**Arabidopsis thaliana TOL1 TOM1-like protein 1**

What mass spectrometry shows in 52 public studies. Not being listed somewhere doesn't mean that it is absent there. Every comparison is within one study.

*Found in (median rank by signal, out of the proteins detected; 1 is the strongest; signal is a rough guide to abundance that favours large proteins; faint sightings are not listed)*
embryo; rank 520 of 1900 (1 study)
leaf trichomes; rank 410 of 940 (1 study)
cell suspension culture; rank 990 of 4800 (1 study)
leaf epidermis (Arabidopsis thaliana with Fusarium graminearum); rank 1000 of 3600 (1 study)
leaf epidermis; rank 1100 of 3700 (1 study)
seed; rank 1700 of 7800 (1 study)
root; rank 1700 of 4800 (5 studies, 1300 to 2400)
dry seed; rank 1300 of 2800 (1 study)
cultured cells; rank 1500 of 3500 (3 studies, 910 to 2200)
seedling; rank 1800 of 4800 (14 studies, middle half 1300 to 2000)
leaf; rank 1400 of 3000 (9 studies, middle half 1100 to 1600)
whole plant; rank 2100 of 4600 (5 studies, 1300 to 2700)
shoot; rank 2200 of 4400 (3 studies, 2000 to 2400)
rosette; rank 2400 of 3800 (3 studies, 1600 to 2600)

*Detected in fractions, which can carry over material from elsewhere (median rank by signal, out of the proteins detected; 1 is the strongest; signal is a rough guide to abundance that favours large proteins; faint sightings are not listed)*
cell suspension culture, soluble fraction; rank 780 of 6000 (1 study)
hypocotyl, cytosol; rank 480 of 1700 (1 study)
chloroplasts; rank 780 of 3700 (1 study)
seed, monosomes; rank 1700 of 6300 (1 study)

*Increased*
rosette leaves of Arabidopsis thaliana Col-0 plants; combined high light and chilling stress (72 h) vs control conditions, in Col-0: 1.7-fold (n=3)
leaves of 28-day-old Arabidopsis thaliana plants; pNHP1 line vs wild type: 3.2-fold (n=3)
leaves of 28-day-old Arabidopsis thaliana plants; pNHP2 line vs wild type: 3.3-fold (n=3)
seeds of Arabidopsis thaliana accession Cvi-0 vs seeds of Arabidopsis thaliana accession Col-0; Cvi-0 vs Col-0, imbibed seeds, monosomal fraction: 2-fold (n=3)
seeds of Arabidopsis thaliana accession Cvi-0 vs seeds of Arabidopsis thaliana accession Col-0; Cvi-0 vs Col-0, imbibed seeds, polysomal fraction: 3.5-fold (n=3)
Arabidopsis thaliana Col-0 plants; nitrogen starvation vs control with nitrogen: 1.7-fold (n=4)
Arabidopsis thaliana plants; nitrogen starvation vs control with nitrogen, in atg5 knockout: 2.2-fold (n=4)
Arabidopsis thaliana plants; nitrogen starvation vs control with nitrogen, in atg7 knockout: 2.1-fold (n=4)
Arabidopsis thaliana plants; nitrogen starvation vs control with nitrogen, in atg8 nine-gene mutant: 1.8-fold (n=4)

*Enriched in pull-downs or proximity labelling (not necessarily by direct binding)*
streptavidin pull-downs from roots of Arabidopsis thaliana seedlings fed biotin; CASP1-TurboID vs cytosolic TurboID: 6.1-fold (n=3)
streptavidin pull-downs from roots of Arabidopsis thaliana seedlings fed biotin; CASP1-TurboID vs plasma membrane TurboID (SYP122): 15-fold (n=3)
transgenic Arabidopsis thaliana seedlings expressing TurboID fusions, grown 16 days on 14N or 15N medium; BIN2-YFP-TurboID vs YFP-YFP-TurboID proximity labeling: 6.2-fold (n=2)

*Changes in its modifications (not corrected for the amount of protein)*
K26 ubiquitination (K-ε-GG) (Q9LFL3): 10-day-old Arabidopsis thaliana seedlings; dexamethasone (10 µM, 6 h, VND7 induction) vs mock, in VND7-VP16-GR line: 2.7-fold higher (n=4)
K379 ubiquitination (K-ε-GG) (Q9LFL3): 10-day-old Arabidopsis thaliana seedlings; dexamethasone (10 µM, 6 h, VND7 induction) vs mock, in VND7-VP16-GR line: quantified only in VND7 DEX (n=4)
K39 ubiquitination (K-ε-GG) (Q9LFL3): 10-day-old Arabidopsis thaliana seedlings; dexamethasone (10 µM, 6 h, VND7 induction) vs mock, in VND7-VP16-GR line: 1.8-fold higher (n=4)
K400 ubiquitination (K-ε-GG) (Q9LFL3): 10-day-old Arabidopsis thaliana seedlings; dexamethasone (10 µM, 6 h, VND7 induction) vs mock, in VND7-VP16-GR line: 1.7-fold higher (n=4)
K8 ubiquitination (K-ε-GG) (Q9LFL3): 10-day-old Arabidopsis thaliana seedlings; dexamethasone (10 µM, 6 h, VND7 induction) vs mock, in VND7-VP16-GR line: 1.8-fold higher (n=4)